**Peptidylprolyl isomerase (LOC100283417), Zea mays**

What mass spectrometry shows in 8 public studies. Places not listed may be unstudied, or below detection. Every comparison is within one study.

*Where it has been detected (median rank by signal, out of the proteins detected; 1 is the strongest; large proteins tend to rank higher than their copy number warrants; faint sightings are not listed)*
* root: no. 340 of 1700 (4 studies, 260 to 790)
* leaf: no. 410 of 1600 (2 studies, 190 to 630)
* embryo: no. 1000 of 1700 (1 study)

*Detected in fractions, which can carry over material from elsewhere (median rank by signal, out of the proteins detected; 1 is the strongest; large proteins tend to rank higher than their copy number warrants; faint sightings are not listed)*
* root apoplast, apoplastic fluid: no. 240 of 1200 (1 study)

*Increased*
* PEG osmotic stress vs control in tolerant line, in leaves of popcorn maize seedlings of the osmotic-tolerant inbred line 1824-2: 2.5-fold (n=3)
* PEG osmotic stress vs control in sensitive line, in leaves of popcorn maize seedlings of the osmotic-sensitive inbred line 1877-3: 3.3-fold (n=3)

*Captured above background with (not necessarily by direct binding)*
* FEA3-TurboID pull-down vs non-transgenic pull-down, in streptavidin pull-downs from shoot apices of maize plants treated with biotin vs streptavidin pull-downs from shoot apices of maize non-transgenic plants treated with biotin: 2.4-fold (n=3)